# C4B63_4g99 (Uncharacterized protein) in Trypanosoma cruzi

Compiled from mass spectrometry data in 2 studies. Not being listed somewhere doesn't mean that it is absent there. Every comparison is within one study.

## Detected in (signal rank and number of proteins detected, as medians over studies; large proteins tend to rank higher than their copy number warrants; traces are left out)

  trypomastigotes; rank 360 of 2300 (1 study)
  cultured cells (Trypanosoma cruzi with Rattus norvegicus); rank 640 of 3100 (1 study)
  cultured cells; rank 890 of 3200 (1 study)

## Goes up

  metacyclic trypomastigotes vs epimastigotes [Trypanosoma cruzi Sylvio X10 metacyclic trypomastigotes purified from culture vs Trypanosoma cruzi Sylvio X10 epimastigotes from axenic culture]: 4.1x (n=4)
  cell-derived trypomastigotes vs epimastigotes [Trypanosoma cruzi Sylvio X10 cell culture-derived trypomastigotes from infected H9-C2 cardiomyocyte cultures vs Trypanosoma cruzi Sylvio X10 epimastigotes from axenic culture]: 3.5x (n=4)